**Protein changes when phosphite is given to phosphate-starved Arabidopsis thaliana suspension cells (1 to 181 of 363)**

Phosphate-starved Arabidopsis thaliana suspension cells were given phosphite and compared with cells that remained starved. Phosphite, a reduced form of phosphate, is taken up and sensed by plants like phosphate but cannot be metabolised into usable phosphorus. Responses it shares with phosphate therefore reflect sensing and transport rather than nutrition.

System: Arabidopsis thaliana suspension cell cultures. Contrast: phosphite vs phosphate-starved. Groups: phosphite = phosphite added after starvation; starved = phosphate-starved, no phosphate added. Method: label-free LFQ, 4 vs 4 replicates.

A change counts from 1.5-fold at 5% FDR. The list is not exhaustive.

Of 3404 proteins tested, 188 were higher and 175 lower in “phosphite” than in “starved”.

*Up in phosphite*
id,name,fold change,same direction in,q
At1g04680,Probable pectate lyase 1,6.2×,4/4,0.001
At4g39320,microtubule-associated protein-like protein,6.1×,4/4,7e-06
RH9,"DEAD-box ATP-dependent RNA helicase 9, mitochondrial",5.3×,4/4,4e-05
At1g50920,Nucleolar GTP-binding protein 1,4.5×,4/4,0.0001
At3g23620,Ribosome production factor 2 homolog,4.4×,4/4,0.0001
At3g27400,Putative pectate lyase 11,4.3×,4/4,0.0001
At2g40430,Ribosome biogenesis protein NOP53,4.1×,4/4,0.0004
At4g25730,FtsJ-like methyltransferase family protein,3.9×,4/4,2e-05
At5g27330,Prefoldin chaperone subunit family protein,3.8×,4/4,0.0008
RH7,DEAD-box ATP-dependent RNA helicase 7,3.7×,4/4,2e-05
CK1,Probable choline kinase 1,3.6×,4/4,0.0002
ADK,"Adenylate kinase 1, chloroplastic",3.6×,4/4,0.0009
NUG2,Nuclear/nucleolar GTPase 2,3.6×,4/4,0.002
RPL7A,Large ribosomal subunit protein uL30z,3.5×,4/4,0.0003
APR3,"5'-adenylylsulfate reductase 3, chloroplastic",3.5×,4/4,0.002
ECT3,YTH domain-containing protein ECT3,3.3×,4/4,0.0004
APUM24,Pumilio homolog 24,3.2×,4/4,4e-05
At3g57940,RNA cytidine acetyltransferase 2,3.2×,4/4,3e-05
NSN1,Guanine nucleotide-binding protein-like NSN1,3.1×,4/4,4e-05
APR2,"5'-adenylylsulfate reductase 2, chloroplastic",3.1×,4/4,0.002
LHT1,Lysine histidine transporter 1,3.1×,4/4,0.01
NOP2A,25S rRNA (cytosine-C(5))-methyltransferase NOP2A,3×,4/4,0.0004
At2g31410,coiled-coil protein,3×,4/4,0.008
PWP2,Periodic tryptophan protein 2,2.9×,4/4,0.0001
AT1G15420.2,WD repeat protein,2.8×,4/4,0.007
NOC3,Nucleolar complex-associated protein 3,2.8×,4/4,0.004
At3g06530,Uncharacterized protein At3g06530,2.8×,4/4,5e-05
At5g55050,GDSL esterase/lipase At5g55050,2.8×,4/4,0.0007
AT4G37090,UDP-N-acetylmuramoyl-L-alanyl-D-glutamate-2%2C 6-diaminopimelate ligase,2.7×,4/4,0.001
NRPA1,DNA-directed RNA polymerase I subunit 1,2.7×,4/4,0.0005
CCOAOMT1,Caffeoyl-CoA O-methyltransferase 1,2.6×,4/4,0.0001
HDT4,Histone deacetylase HDT4,2.6×,4/4,0.0004
At3g10530,Transducin/WD40 repeat-like superfamily protein,2.6×,4/4,0.0008
BRIX1-2/BRIX1-1,Ribosome biogenesis protein BRX1 homolog 2,2.6×,4/4,0.0008
DGR2,"Protein DUF642 L-GALACTONO-1,4-LACTONE-RESPONSIVE GENE 2",2.5×,4/4,0.0001
RH32,DEAD-box ATP-dependent RNA helicase 32,2.5×,4/4,0.003
RPL24C,Probable ribosome biogenesis protein RLP24,2.5×,4/4,0.0006
PES,Pescadillo homolog,2.5×,4/4,0.003
AT2G16660,Major facilitator superfamily protein,2.5×,4/4,0.03
At3g58660,Ribosomal protein L1p/L10e family,2.5×,4/4,0.0006
NOF1,Protein NUCLEOLAR FACTOR 1,2.5×,4/4,0.002
AT1G29320,Transducin/WD40 repeat-like superfamily protein,2.4×,4/4,0.002
RH5,DEAD-box ATP-dependent RNA helicase 5,2.4×,4/4,4e-05
NIH,DExH-box ATP-dependent RNA helicase DExH2,2.4×,4/4,0.001
SHM7,Serine hydroxymethyltransferase 7,2.4×,4/4,0.02
MPP10,M phase phosphoprotein 10,2.3×,4/4,0.003
RH13,DEAD-box ATP-dependent RNA helicase 13,2.3×,4/4,0.002
PATL4,Patellin-4,2.3×,4/4,2e-05
At1g42440,pre-rRNA-processing TSR1-like protein,2.3×,4/4,0.0007
AT3G49990.1,Low temperature viability protein,2.3×,4/4,0.05
At3g05130,paramyosin-like protein,2.3×,4/4,0.007
At4g10480,Nascent polypeptide-associated complex subunit alpha-like protein 4,2.3×,4/4,0.002
At1g23280,MAK16 protein-like protein,2.3×,4/4,0.003
At5g22100,Probable RNA 3'-terminal phosphate cyclase-like protein,2.2×,4/4,0.002
TBL36,Protein trichome birefringence-like 36,2.2×,4/4,0.02
At2g18900,Transducin/WD40 repeat-like superfamily protein,2.2×,4/4,0.0004
AT3G56990.2,embryo sac development arrest 7,2.2×,4/4,0.002
At1g36730,Probable eukaryotic translation initiation factor 5-1,2.2×,4/4,0.007
MAA3,Probable helicase MAGATAMA 3,2.2×,4/4,0.05
REIL2,Cytoplasmic 60S subunit biogenesis factor REI1 homolog 2,2.2×,4/4,0.005
CML24,Calcium-binding protein CML24,2.2×,4/4,0.002
BGAL3,Beta-galactosidase 3,2.1×,4/4,0.0009
TOZ,Protein TORMOZ EMBRYO DEFECTIVE,2.1×,4/4,0.005
At5g04600,RNA-binding (RRM/RBD/RNP motifs) family protein,2.1×,4/4,0.004
At2g28600,P-loop containing nucleoside triphosphate hydrolases superfamily protein,2.1×,4/4,0.002
AT1G25260.1,Ribosomal protein L10 family protein,2.1×,4/4,0.004
SWA2,Protein SLOW WALKER 2,2.1×,4/4,0.008
At3g12860,NOP56-like pre RNA processing ribonucleoprotein,2.1×,4/4,0.02
ASPG1,Protein ASPARTIC PROTEASE IN GUARD CELL 1,2×,4/4,0.05
AT1G60850.4,DNA-directed RNA polymerase family protein,2×,4/4,0.001
CMT3,DNA (cytosine-5)-methyltransferase CMT3,2×,4/4,0.002
At1g63130,"Pentatricopeptide repeat-containing protein At1g63130, mitochondrial",2×,4/4,0.001
ABCF1,ABC transporter F family member 1,2×,4/4,0.0007
RRP5,rRNA biogenesis protein RRP5,2×,4/4,0.002
RBP47B,Polyadenylate-binding protein RBP47B,2×,4/4,0.001
GK-2,Guanylate kinase 2,2×,4/4,0.008
MDN1,Midasin,2×,4/4,0.009
RPL18AC,Large ribosomal subunit protein eL20x,2×,4/4,0.001
AT5G38720.1,ribosomal RNA-processing 7 protein,2×,4/4,0.003
OMT1,Flavone 3'-O-methyltransferase 1,2×,4/4,0.003
AT5G50840,alpha-taxilin-like protein,2×,4/4,0.01
PRMT12,Probable protein arginine N-methyltransferase 1.2,1.9×,4/4,0.007
AT1G25570.1,Di-glucose binding protein with Leucine-rich repeat domain-containing protein,1.9×,4/4,0.0004
YAO,U3 snoRNP-associated protein-like YAO,1.9×,4/4,0.02
At4g14360,Probable methyltransferase PMT3,1.9×,4/4,0.001
ERD3,Probable methyltransferase PMT21,1.9×,4/4,0.0004
HST,Shikimate O-hydroxycinnamoyltransferase,1.9×,4/4,0.0003
THE1,Receptor-like protein kinase THESEUS 1,1.9×,4/4,0.003

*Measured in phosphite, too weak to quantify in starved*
gene name,protein,replicates detected
At5g06360,Ribosomal protein S8e family protein,4/4
At1g64390,Endoglucanase 6,4/4

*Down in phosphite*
gene name,protein name,fold change,same direction in,q
PAP17,Purple acid phosphatase 17,12×,4/4,1e-05
At1g78830,EP1-like glycoprotein 2,12×,4/4,2e-07
CHI-B,Basic endochitinase B,6.7×,4/4,2e-05
PHT1-6,Probable inorganic phosphate transporter 1-6,6.2×,4/4,1e-05
XTH4,Xyloglucan endotransglucosylase/hydrolase protein 4,5.9×,4/4,7e-06
At3g05500,REF/SRPP-like protein At3g05500,5.8×,4/4,0.0004
At4g34920,PLC-like phosphodiesterases superfamily protein,4.9×,4/4,0.0001
PAP14,Probable inactive purple acid phosphatase 14,4.9×,4/4,8e-06
PLPZETA2,Phospholipase D zeta 2,3.7×,2/2,0.008
MP3,Probable steroid-binding protein 3,3.6×,4/4,0.0002
ENODL15,Early nodulin-like protein 15,3.5×,4/4,0.0004
At2g21640,marker for oxidative stress response protein,3.5×,4/4,0.001
At5g52882,P-loop containing nucleoside triphosphate hydrolases superfamily protein,3.5×,4/4,0.008
PRXIIC/PRXIID,Peroxiredoxin-2C,3.3×,4/4,0.0005
CP12-1,"Calvin cycle protein CP12-1, chloroplastic",3.2×,4/4,0.003
AGAL1,Alpha-galactosidase 1,3.2×,3/3,0.0004
At1g15230,Uncharacterized protein,3.1×,4/4,0.005
RD19A,Cysteine protease RD19A,2.8×,4/4,0.009
At3g51980,ARM repeat superfamily protein,2.8×,4/4,0.0001
AT3G08030,DNA-directed RNA polymerase subunit beta (Protein of unknown function%2C DUF642),2.7×,4/4,0.008
GASA1,Gibberellin-regulated protein 1,2.7×,4/4,0.006
At1g60690,Probable aldo-keto reductase 3,2.6×,3/3,0.01
At2g39080,NAD(P)-binding Rossmann-fold superfamily protein,2.6×,4/4,0.0002
ACP1,"Acyl carrier protein 1, chloroplastic",2.6×,4/4,0.01
AT5G61820,stress up-regulated Nod 19 protein,2.6×,3/3,0.01
BAM5,Beta-amylase 5,2.6×,4/4,4e-05
AIG2LB,AIG2-like protein B,2.5×,4/4,0.0002
S-ACP-DES3,"Stearoyl-[acyl-carrier-protein] 9-desaturase 3, chloroplastic",2.5×,4/4,0.02
INVD,Probable alkaline/neutral invertase D,2.4×,3/3,0.04
CSP4,Cold shock domain-containing protein 4,2.4×,4/4,0.03
CATHB2,Cathepsin B-like protease 2,2.4×,4/4,0.03
At3g51730,saposin B domain-containing protein,2.4×,4/4,0.005
At5g19860,transmembrane protein%2C putative (Protein of unknown function%2C DUF538),2.4×,4/4,0.002
PLC2,Phosphoinositide phospholipase C 2,2.4×,4/4,0.004
FAB2,"Stearoyl-[acyl-carrier-protein] 9-desaturase 7, chloroplastic",2.3×,4/4,0.006
ALEU,Thiol protease aleurain,2.3×,4/4,0.001
At5g01210,HXXXD-type acyl-transferase family protein,2.3×,4/4,0.002
RD21B,Probable cysteine protease RD21B,2.3×,4/4,0.008
FSD1,"Superoxide dismutase [Fe] 1, chloroplastic",2.3×,4/4,0.04
At1g13930,Nodulin-related protein 2,2.2×,3/3,0.002
DHAR1,"Glutathione S-transferase DHAR1, mitochondrial",2.2×,4/4,0.0003
PER17,Peroxidase 17,2.2×,4/4,0.0008
CYP18-3,Peptidyl-prolyl cis-trans isomerase CYP18-3,2.2×,4/4,9e-05
At5g42850,Thioredoxin-like protein Clot,2.2×,4/4,0.0004
DJ1B,Protein DJ-1 homolog B,2.2×,4/4,0.03
At3g22850,aluminum induced protein with YGL and LRDR motifs,2.2×,4/4,0.04
HS1,Stress-response A/B barrel domain-containing protein HS1,2.2×,4/4,0.007
AT3G07720.1,Galactose oxidase/kelch repeat superfamily protein,2.2×,4/4,0.001
AHB1,Anaerobic nitrite reductase AHB1,2.2×,4/4,0.0003
SCPL45,Serine carboxypeptidase-like 45,2.2×,4/4,0.0008
XTH24,Xyloglucan endotransglucosylase/hydrolase protein 24,2.1×,4/4,0.002
ERD14,Dehydrin ERD14,2.1×,4/4,0.0004
GSTL3,Glutathione S-transferase L3,2.1×,4/4,0.006
TRXM2,"Thioredoxin M2, chloroplastic",2.1×,4/4,0.01
CP29B,"RNA-binding protein CP29B, chloroplastic",2.1×,4/4,0.03
At2g41380,S-adenosyl-L-methionine-dependent methyltransferases superfamily protein,2.1×,4/4,0.004
PER21,Peroxidase 21,2.1×,4/4,0.0005
PNC1,Peroxisomal adenine nucleotide carrier 1,2.1×,4/4,0.01
AT1G69510,cAMP-regulated phosphoprotein 19-related protein,2.1×,4/4,0.002
GRXC2,Glutaredoxin-C2,2.1×,4/4,0.0009
BGLU15,Beta-glucosidase 15,2.1×,4/4,0.0002
PNC2,Peroxisomal adenine nucleotide carrier 2,2.1×,3/3,0.007
MOS11,Protein MODIFIER OF SNC1 11,2.1×,4/4,0.01
EXL4,Protein EXORDIUM-like 4,2×,4/4,0.003
STR16,"Thiosulfate sulfurtransferase 16, chloroplastic",2×,4/4,0.04
At2g42690,Phospholipase A1-IIdelta,2×,4/4,0.0004
LGALDH,L-galactose dehydrogenase,2×,4/4,0.03
GDPD5,Glycerophosphodiester phosphodiesterase GDPD5,2×,4/4,0.004
HCF136,"Photosystem II stability/assembly factor HCF136, chloroplastic",2×,4/4,0.0005
APT1,"Adenine phosphoribosyltransferase 1, chloroplastic",2×,4/4,0.01
AT5G47860.1,Gut esterase (DUF1350),2×,4/4,0.01
HIR3,Hypersensitive-induced response protein 3,2×,4/4,0.004
DBP,Remorin,2×,4/4,0.006
UGT91C1,UDP-glycosyltransferase 91C1,1.9×,4/4,0.008
At5g20400,2-oxoglutarate (2OG) and Fe(II)-dependent oxygenase superfamily protein,1.9×,4/4,0.003
NIT1,Nitrilase 1,1.9×,4/4,0.0001
CAD1,Probable cinnamyl alcohol dehydrogenase 1,1.9×,4/4,0.007
SCP2,Sterol carrier protein 2,1.9×,4/4,0.03
GSTU24,Glutathione S-transferase U24,1.9×,4/4,0.005
At1g03680,"Thioredoxin M1, chloroplastic",1.9×,4/4,0.006
AT3G07470,transmembrane protein%2C putative (Protein of unknown function%2C DUF538),1.9×,4/4,0.03
RFNR2,"Ferredoxin--NADP reductase, root isozyme 2, chloroplastic",1.9×,4/4,0.004
At5g64430,Octicosapeptide/Phox/Bem1p family protein,1.9×,4/4,0.008
At4g29490,Metallopeptidase M24 family protein,1.8×,3/3,0.03
RPE,"Ribulose-5-phosphate-3-epimerase, chloroplastic",1.8×,4/4,0.01
FLA13,Fasciclin-like arabinogalactan protein 13,1.8×,4/4,0.0008
SPR1,Protein SPIRAL1,1.8×,4/4,0.004
ACBP6,Acyl-CoA-binding domain-containing protein 6,1.8×,4/4,0.002

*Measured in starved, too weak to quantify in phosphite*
symbol,protein name,replicates detected
PEPR1,Leucine-rich repeat receptor-like protein kinase PEPR1,4/4
TDX,TPR repeat-containing thioredoxin TDX,4/4
At1g56580,plant/protein (Protein of unknown function%2C DUF538),4/4

Although phosphite supplies no usable phosphorus, it lowers the starvation markers PAP17, PAP14 and PHT1-6 and raises ribosome-biogenesis factors such as NOP53, NUG2 and RH7. This mirrors part of the response to real phosphate. The adenylylsulfate reductases APR2 and APR3 also rise.